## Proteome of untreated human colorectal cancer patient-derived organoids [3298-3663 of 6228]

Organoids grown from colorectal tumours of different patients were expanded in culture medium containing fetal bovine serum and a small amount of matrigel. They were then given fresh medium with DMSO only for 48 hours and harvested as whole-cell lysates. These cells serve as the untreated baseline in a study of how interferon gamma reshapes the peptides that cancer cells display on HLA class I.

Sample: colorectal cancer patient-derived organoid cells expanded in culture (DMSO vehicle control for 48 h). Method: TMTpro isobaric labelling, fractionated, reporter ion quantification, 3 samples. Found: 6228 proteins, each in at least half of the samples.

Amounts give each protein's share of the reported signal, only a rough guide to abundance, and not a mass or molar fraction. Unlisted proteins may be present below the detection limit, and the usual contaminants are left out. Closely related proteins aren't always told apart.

symbol,protein name,abundance (ppm)
YTHDC2,3'-5' RNA helicase YTHDC2,61
UQCC1,Ubiquinol-cytochrome c reductase complex assembly factor 1,61
AP3M1,AP-3 complex subunit mu-1,61
LCMT1,Leucine carboxyl methyltransferase 1,61
CCDC88C,Protein Daple,61
FMC1,Protein FMC1 homolog,61
PSMG1,Proteasome assembly chaperone 1,61
EGFR,Epidermal growth factor receptor,61
IFI35,Interferon-induced 35 kDa protein,61
SDR39U1,Epimerase family protein SDR39U1,61
MRPS18B,Small ribosomal subunit protein mS40,61
TESC,Calcineurin B homologous protein 3,60
TGFBR2,TGF-beta receptor type-2,60
MRPL24,Large ribosomal subunit protein uL24m,60
UBE2V2,Ubiquitin-conjugating enzyme E2 variant 2,60
HOOK2,Protein Hook homolog 2,60
TTI1,TELO2-interacting protein 1 homolog,60
MRPL27,Large ribosomal subunit protein bL27m,60
UXT,Protein UXT,60
VPS53,Vacuolar protein sorting-associated protein 53 homolog,60
DHRS7B,Dehydrogenase/reductase SDR family member 7B,60
POLR1D,"Protein POLR1D, isoform 2",60
GID8,Glucose-induced degradation protein 8 homolog,60
RAB27A,Ras-related protein Rab-27A,60
ATXN2,Ataxin-2,60
PIK3C2B,Phosphatidylinositol 4-phosphate 3-kinase C2 domain-containing subunit beta,60
TMX2,Thioredoxin-related transmembrane protein 2,60
CMIP,C-Maf-inducing protein,60
PPIP5K2,Inositol hexakisphosphate and diphosphoinositol-pentakisphosphate kinase 2,60
ANKLE2,Ankyrin repeat and LEM domain-containing protein 2,60
MFAP1,Microfibrillar-associated protein 1,60
PDZD11,PDZ domain-containing protein 11,60
NDUFC2,NADH dehydrogenase [ubiquinone] 1 subunit C2,60
EDEM3,ER degradation-enhancing alpha-mannosidase-like protein 3,60
FASTKD2,"FAST kinase domain-containing protein 2, mitochondrial",60
UBLCP1,Ubiquitin-like domain-containing CTD phosphatase 1,60
CKMT2,"Creatine kinase S-type, mitochondrial",60
BRAT1,Integrator complex assembly factor BRAT1,60
LAMTOR5,Ragulator complex protein LAMTOR5,60
DUSP3,Dual specificity protein phosphatase 3,60
GSDMD,Gasdermin-D,60
SLC25A10,Mitochondrial dicarboxylate carrier,60
EPHX2,Bifunctional epoxide hydrolase 2,60
NCOR2,Nuclear receptor corepressor 2,60
NMNAT1,Nicotinamide/nicotinic acid mononucleotide adenylyltransferase 1,60
ACADSB,"Short/branched chain specific acyl-CoA dehydrogenase, mitochondrial",59
PRPSAP1,Phosphoribosyl pyrophosphate synthase-associated protein 1,59
MTRF1L,"Peptide chain release factor 1-like, mitochondrial",59
BCL7B,B-cell CLL/lymphoma 7 protein family member B,59
GSK3A,Glycogen synthase kinase-3 alpha,59
RIOX2,Ribosomal oxygenase 2,59
CHD2,Chromodomain-helicase-DNA-binding protein 2,59
COIL,Coilin,59
C6orf132,Uncharacterized protein C6orf132,59
ARHGAP17,Rho GTPase-activating protein 17,59
PTCD2,"Pentatricopeptide repeat-containing protein 2, mitochondrial",59
NUDCD2,NudC domain-containing protein 2,59
HERC1,Probable E3 ubiquitin-protein ligase HERC1,59
ARL2,ADP-ribosylation factor-like protein 2,59
C2CD5,C2 domain-containing protein 5,59
RP2,Protein XRP2,59
TK1,"Thymidine kinase, cytosolic",59
EPB41L5,Band 4.1-like protein 5,59
DNAJC5,DnaJ homolog subfamily C member 5,59
ZNFX1,NFX1-type zinc finger-containing protein 1,59
TRAPPC11,Trafficking protein particle complex subunit 11,59
IMUP,Immortalization up-regulated protein,59
EHMT2,Histone-lysine N-methyltransferase EHMT2,59
EPN1,Epsin-1,59
GCSH,"Glycine cleavage system H protein, mitochondrial",59
ETFDH,"Electron transfer flavoprotein-ubiquinone oxidoreductase, mitochondrial",58
PIEZO1,Piezo-type mechanosensitive ion channel component 1,58
GSE1,Genetic suppressor element 1,58
HMGCL,"Hydroxymethylglutaryl-CoA lyase, mitochondrial",58
TBC1D23,TBC1 domain family member 23,58
ENTPD6,Ectonucleoside triphosphate diphosphohydrolase 6,58
MRPS33,Small ribosomal subunit protein mS33,58
MX1,Interferon-induced GTP-binding protein Mx1,58
RAB11A,Ras-related protein Rab-11A,58
CHMP4C,Charged multivesicular body protein 4c,58
CTSZ,Cathepsin Z,58
DAGLB,Diacylglycerol lipase-beta,58
SLC25A4,ADP/ATP translocase 1,58
ACY3,N-acyl-aromatic-L-amino acid amidohydrolase (carboxylate-forming),58
ABHD6,Monoacylglycerol lipase ABHD6,58
DHRS1,Dehydrogenase/reductase SDR family member 1,58
SHROOM3,Protein Shroom3,58
KRI1,Protein KRI1 homolog,58
PPP2R5E,Serine/threonine-protein phosphatase 2A 56 kDa regulatory subunit epsilon isoform,58
TMEM109,Voltage-gated monoatomic cation channel TMEM109,58
RIC8A,Chaperone Ric-8A,58
DENND1A,DENN domain-containing protein 1A,58
GRHL2,Grainyhead-like protein 2 homolog,58
BCL2L14,Apoptosis facilitator Bcl-2-like protein 14,58
QSOX1,Sulfhydryl oxidase 1,58
GLA,Alpha-galactosidase A,58
CSTF2,Cleavage stimulation factor subunit 2,58
NID1,Nidogen-1,58
SIRT6,NAD-dependent protein deacylase sirtuin-6,57
PGPEP1,Pyroglutamyl-peptidase 1,57
ADPGK,ADP-dependent glucokinase,57
TRIT1,tRNA dimethylallyltransferase,57
DDX19A,ATP-dependent RNA helicase DDX19A,57
PGM2L1,"Glucose 1,6-bisphosphate synthase",57
C11orf98,Uncharacterized protein C11orf98,57
CALCOCO2,Calcium-binding and coiled-coil domain-containing protein 2,57
CEP170B,Centrosomal protein of 170 kDa protein B,57
MSTO1,Protein misato homolog 1,57
SUZ12,Polycomb protein SUZ12,57
POLR3C,DNA-directed RNA polymerase III subunit RPC3,57
INTS2,Integrator complex subunit 2,57
PHF14,PHD finger protein 14,57
RAB9A,Ras-related protein Rab-9A,57
TAP1,Antigen peptide transporter 1,57
CDC37L1,Hsp90 co-chaperone Cdc37-like 1,57
LCLAT1,Lysocardiolipin acyltransferase 1,57
AAMP,Angio-associated migratory cell protein,57
XPO6,Exportin-6,57
ERG28,Ergosterol biosynthetic protein 28 homolog,57
CA8,Carbonic anhydrase-related protein,57
ARMC8,Armadillo repeat-containing protein 8,57
GMIP,GEM-interacting protein,57
DPF2,Zinc finger protein ubi-d4,57
UCK2,Uridine-cytidine kinase 2,57
COMMD9,COMM domain-containing protein 9,57
RCOR1,REST corepressor 1,56
LRATD2,Protein LRATD2,56
CDK9,Cyclin-dependent kinase 9,56
NAA20,N-alpha-acetyltransferase 20,56
NARS2,Asparaginyl-tRNA synthetase,56
MOB4,MOB-like protein phocein,56
RAB22A,Ras-related protein Rab-22A,56
MRPS16,Small ribosomal subunit protein bS16m,56
CHTOP,Chromatin target of PRMT1 protein,56
RTN4IP1,"NAD(P)H oxidoreductase RTN4IP1, mitochondrial",56
TUBB2B,Tubulin beta-2B chain,56
SNX4,Sorting nexin-4,56
FHIP2A,FHF complex subunit HOOK interacting protein 2A,56
PMM1,Phosphomannomutase 1,56
SLCO4A1,Solute carrier organic anion transporter family member 4A1,56
SMARCAL1,SWI/SNF-related matrix-associated actin-dependent regulator of chromatin subfamily A-like protein 1,56
NDUFB8,"NADH dehydrogenase [ubiquinone] 1 beta subcomplex subunit 8, mitochondrial",56
DMTN,Dematin,56
CAMSAP3,Calmodulin-regulated spectrin-associated protein 3,56
PLXNB1,Plexin-B1,56
TXNRD3,Thioredoxin reductase 3,56
MORF4L1,Mortality factor 4-like protein 1,56
SCO1,"Protein SCO1 homolog, mitochondrial",56
PMF1,Polyamine-modulated factor 1,56
POLD3,DNA polymerase delta subunit 3,56
SNAP29,Synaptosomal-associated protein 29,56
STEEP1,STING ER exit protein,56
CXorf38,Uncharacterized protein CXorf38,56
DBN1,Drebrin,56
RBM12B,RNA-binding protein 12B,56
PFKFB2,"6-phosphofructo-2-kinase/fructose-2,6-bisphosphatase 2",56
NDUFS7,"NADH dehydrogenase [ubiquinone] iron-sulfur protein 7, mitochondrial",56
UTP18,U3 small nucleolar RNA-associated protein 18 homolog,56
SPINT2,Kunitz-type protease inhibitor 2,56
POU2F1,"POU domain, class 2, transcription factor 1",56
ZDHHC5,Palmitoyltransferase ZDHHC5,55
TUBB6,Tubulin beta-6 chain,55
PRCP,Lysosomal Pro-X carboxypeptidase,55
RELA,Transcription factor p65,55
THEM6,Protein THEM6,55
SCLY,Selenocysteine lyase,55
FDX2,"Ferredoxin-2, mitochondrial",55
TPRN,Taperin,55
MON2,Protein MON2 homolog,55
FAHD1,"Oxaloacetate tautomerase FAHD1, mitochondrial",55
GTF2B,Transcription initiation factor IIB,55
CBX8,Chromobox protein homolog 8,55
AGPAT2,1-acyl-sn-glycerol-3-phosphate acyltransferase beta,55
ZFAND1,AN1-type zinc finger protein 1,55
PARG,Poly(ADP-ribose) glycohydrolase,55
RABEP1,Rab GTPase-binding effector protein 1,55
ELOC,Elongin-C,55
HMG20A,High mobility group protein 20A,55
UNG,Uracil-DNA glycosylase,55
WDR74,WD repeat-containing protein 74,55
GDPD3,Lysophospholipase D GDPD3,55
MGAT4B,"Alpha-1,3-mannosyl-glycoprotein 4-beta-N-acetylglucosaminyltransferase B",55
INTS6,Integrator complex subunit 6,55
NGEF,Ephexin-1,55
TIAL1,Nucleolysin TIAR,54
CNOT7,CCR4-NOT transcription complex subunit 7,54
CLPTM1L,Lipid scramblase CLPTM1L,54
DHRS4,Dehydrogenase/reductase SDR family member 4,54
P4HA2,Prolyl 4-hydroxylase subunit alpha-2,54
ECSIT,"Evolutionarily conserved signaling intermediate in Toll pathway, mitochondrial",54
PARP9,Protein mono-ADP-ribosyltransferase PARP9,54
MRPL53,Large ribosomal subunit protein mL53,54
TRMT61B,"tRNA (adenine(58)-N(1))-methyltransferase, mitochondrial",54
INTS5,Integrator complex subunit 5,54
ALAD,Delta-aminolevulinic acid dehydratase,54
IFT74,Intraflagellar transport protein 74 homolog,54
BRD3,Bromodomain-containing protein 3,54
ZDHHC20,Palmitoyltransferase ZDHHC20,54
MSH3,DNA mismatch repair protein Msh3,54
CHAF1A,Chromatin assembly factor 1 subunit A,54
ARL8A,ADP-ribosylation factor-like protein 8A,54
RPS27,Small ribosomal subunit protein eS27,54
SRBD1,S1 RNA-binding domain-containing protein 1,54
USP28,Ubiquitin carboxyl-terminal hydrolase 28,54
MECR,"Enoyl-[acyl-carrier-protein] reductase, mitochondrial",54
SPECC1L,Cytospin-A,54
SBF1,Myotubularin-related protein 5,54
PIK3C3,Phosphatidylinositol 3-kinase catalytic subunit type 3,54
KHNYN,Protein KHNYN,53
HTRA2,"Serine protease HTRA2, mitochondrial",53
FAM91A1,Protein FAM91A1,53
LYRM1,LYR motif-containing protein 1,53
FNBP4,Formin-binding protein 4,53
PCBD2,Pterin-4-alpha-carbinolamine dehydratase 2,53
GAN,Gigaxonin,53
TSR2,Pre-rRNA-processing protein TSR2 homolog,53
ARID2,AT-rich interactive domain-containing protein 2,53
PRR15,Proline-rich protein 15,53
POLE4,DNA polymerase epsilon subunit 4,53
DNAJB12,DnaJ homolog subfamily B member 12,53
SPAG7,Sperm-associated antigen 7,53
UFM1,Ubiquitin-fold modifier 1,53
CARHSP1,Calcium-regulated heat-stable protein 1,53
AAAS,Aladin,53
TOLLIP,Toll-interacting protein,53
NDUFB6,NADH dehydrogenase [ubiquinone] 1 beta subcomplex subunit 6,53
PKP4,Plakophilin-4,53
CWC22,Pre-mRNA-splicing factor CWC22 homolog,53
RBM33,RNA-binding protein 33,53
ZGPAT,Zinc finger CCCH-type with G patch domain-containing protein,53
GMPPA,Mannose-1-phosphate guanylyltransferase regulatory subunit alpha,53
ARHGAP27,Rho GTPase-activating protein 27,53
NACC1,Nucleus accumbens-associated protein 1,53
KMT2A,Histone-lysine N-methyltransferase 2A,53
NMD3,60S ribosomal export protein NMD3,53
GPRC5A,Retinoic acid-induced protein 3,53
CDK13,Cyclin-dependent kinase 13,53
PML,Protein PML,53
TDP2,Tyrosyl-DNA phosphodiesterase 2,53
NDUFS5,NADH dehydrogenase [ubiquinone] iron-sulfur protein 5,52
DPH5,Diphthine methyl ester synthase,52
TRIM72,Tripartite motif-containing protein 72,52
PALS1,Protein PALS1,52
EIF4ENIF1,Eukaryotic translation initiation factor 4E transporter,52
GNA13,Guanine nucleotide-binding protein subunit alpha-13,52
CLCN5,H(+)/Cl(-) exchange transporter 5,52
RSRC2,Arginine/serine-rich coiled-coil protein 2,52
DYNLRB1,Dynein light chain roadblock-type 1,52
MFSD10,Major facilitator superfamily domain-containing protein 10,52
LSM1,U6 snRNA-associated Sm-like protein LSm1,52
MT-ND5,NADH-ubiquinone oxidoreductase chain 5,52
TMT1A,Thiol S-methyltransferase TMT1A,52
CHMP1B,Charged multivesicular body protein 1b,52
SLC2A3,"Solute carrier family 2, facilitated glucose transporter member 3",52
EHBP1,EH domain-binding protein 1,52
FSAF1,40S small subunit processome assembly factor 1,52
PAXX,Protein PAXX,52
BPNT2,"Golgi-resident adenosine 3',5'-bisphosphate 3'-phosphatase",52
KIF15,Kinesin-like protein KIF15,52
TMEM259,Membralin,52
SETD2,Histone-lysine N-methyltransferase SETD2,52
MCM3AP,Germinal-center associated nuclear protein,52
THG1L,Probable tRNA(His) guanylyltransferase,52
TIMM17B,Mitochondrial import inner membrane translocase subunit Tim17-B,52
PAPSS2,Bifunctional 3'-phosphoadenosine 5'-phosphosulfate synthase 2,52
MBD3,Methyl-CpG-binding domain protein 3,52
TMEM192,Transmembrane protein 192,52
HDDC3,"Guanosine-3',5'-bis(diphosphate) 3'-pyrophosphohydrolase MESH1",52
SCAMP4,Secretory carrier-associated membrane protein 4,52
WDR82,WD repeat-containing protein 82,52
GCC1,GRIP and coiled-coil domain-containing protein 1,52
MTCH2,Mitochondrial carrier homolog 2,51
KIF21A,Kinesin-like protein KIF21A,51
ENGASE,Cytosolic endo-beta-N-acetylglucosaminidase,51
ME3,"NADP-dependent malic enzyme, mitochondrial",51
HSD11B2,11-beta-hydroxysteroid dehydrogenase type 2,51
TRAPPC3,Trafficking protein particle complex subunit 3,51
VPS25,Vacuolar protein-sorting-associated protein 25,51
ARAP1,"Arf-GAP with Rho-GAP domain, ANK repeat and PH domain-containing protein 1",51
MEPCE,7SK snRNA methylphosphate capping enzyme,51
PTRH1,Peptidyl-tRNA hydrolase,51
UBAC2,Ubiquitin-associated domain-containing protein 2,51
CLIC5,Chloride intracellular channel protein 5,51
MRPS2,Small ribosomal subunit protein uS2m,51
TRIM5,Tripartite motif-containing protein 5,51
STAMBP,STAM-binding protein,51
C8orf33,UPF0488 protein C8orf33,51
DNAJB2,DnaJ homolog subfamily B member 2,51
IMP3,U3 small nucleolar ribonucleoprotein protein IMP3,51
MED12,Mediator of RNA polymerase II transcription subunit 12,51
BUD23,18S rRNA (guanine-N(7))-methyltransferase,51
SYNRG,Synergin gamma,51
CDK11B,Cyclin-dependent kinase 11B,51
GHDC,GH3 domain-containing protein,51
FARS2,"Phenylalanine--tRNA ligase, mitochondrial",51
PFKFB4,"6-phosphofructo-2-kinase/fructose-2,6-bisphosphatase 4",51
UHRF2,E3 ubiquitin-protein ligase UHRF2,51
SPG21,Maspardin,51
GPX1,Glutathione peroxidase 1,51
IFT25,Intraflagellar transport protein 25 homolog,51
FBXL18,F-box/LRR-repeat protein 18,51
WIZ,Protein Wiz,51
RNF123,E3 ubiquitin-protein ligase RNF123,51
ALG11,"GDP-Man:Man(3)GlcNAc(2)-PP-Dol alpha-1,2-mannosyltransferase",50
PTCD1,"Pentatricopeptide repeat-containing protein 1, mitochondrial",50
UBP1,Upstream-binding protein 1,50
ARRDC1,Arrestin domain-containing protein 1,50
MFF,Mitochondrial fission factor,50
GPR107,Protein GPR107,50
ITM2B,Integral membrane protein 2B,50
SLC38A5,Sodium-coupled neutral amino acid transporter 5,50
ZDHHC13,Palmitoyltransferase ZDHHC13,50
C19orf53,Leydig cell tumor 10 kDa protein homolog,50
MARK3,MAP/microtubule affinity-regulating kinase 3,50
DTNBP1,Dysbindin,50
INTS11,Integrator complex subunit 11,50
NFYC,Nuclear transcription factor Y subunit gamma,50
SSU72,RNA polymerase II subunit A C-terminal domain phosphatase SSU72,50
CTTNBP2NL,CTTNBP2 N-terminal-like protein,50
MRPL48,Large ribosomal subunit protein mL48,50
SLC38A1,Sodium-coupled neutral amino acid symporter 1,50
TACC1,Transforming acidic coiled-coil-containing protein 1,50
TRPT1,tRNA 2'-phosphotransferase 1,50
ANP32E,Acidic leucine-rich nuclear phosphoprotein 32 family member E,50
NHLRC3,NHL repeat-containing protein 3,50
DOCK11,Dedicator of cytokinesis protein 11,50
BET1,BET1 homolog,50
ELOVL1,Very long chain fatty acid elongase 1,50
RGS10,Regulator of G-protein signaling 10,50
FBP1,"Fructose-1,6-bisphosphatase 1",50
UBAC1,Ubiquitin-associated domain-containing protein 1,50
YTHDC1,YTH domain-containing protein 1,50
RAP1A,Ras-related protein Rap-1A,50
IRS2,Insulin receptor substrate 2,50
BCL10,B-cell lymphoma/leukemia 10,50
BIRC5,Baculoviral IAP repeat-containing protein 5,50
TRAF5,TNF receptor-associated factor 5,50
SORT1,Sortilin,50
MPI,Mannose-6-phosphate isomerase,50
MAP2K1,Dual specificity mitogen-activated protein kinase kinase 1,49
TCEA3,Transcription elongation factor A protein 3,49
NCOR1,Nuclear receptor corepressor 1,49
MCRIP1,Mapk-regulated corepressor-interacting protein 1,49
SCRN2,Secernin-2,49
NOM1,Nucleolar MIF4G domain-containing protein 1,49
NDUFA8,NADH dehydrogenase [ubiquinone] 1 alpha subcomplex subunit 8,49
SRSF2,Serine/arginine-rich splicing factor 2,49
STX17,Syntaxin-17,49
ARHGAP26,Rho GTPase-activating protein 26,49
PDP1,"[Pyruvate dehydrogenase [acetyl-transferring]]-phosphatase 1, mitochondrial",49
NELFCD,Negative elongation factor C/D,49
URGCP,Up-regulator of cell proliferation,49
PBXIP1,Pre-B-cell leukemia transcription factor-interacting protein 1,49
ISG20L2,Interferon-stimulated 20 kDa exonuclease-like 2,49
MEMO1,Protein MEMO1,49
RDH11,Retinol dehydrogenase 11,49
GATB,"Glutamyl-tRNA(Gln) amidotransferase subunit B, mitochondrial",49
HS2ST1,Heparan sulfate 2-O-sulfotransferase 1,49
ATPAF2,ATP synthase mitochondrial F1 complex assembly factor 2,49
MTFR1L,Mitochondrial fission regulator 1-like,49
DCAKD,Dephospho-CoA kinase domain-containing protein,49
TOMM20,Mitochondrial import receptor subunit TOM20 homolog,49
DIAPH3,Protein diaphanous homolog 3,49
TERF2,Telomeric repeat-binding factor 2,49
DCAF7,DDB1- and CUL4-associated factor 7,49
IRF2BP1,Interferon regulatory factor 2-binding protein 1,49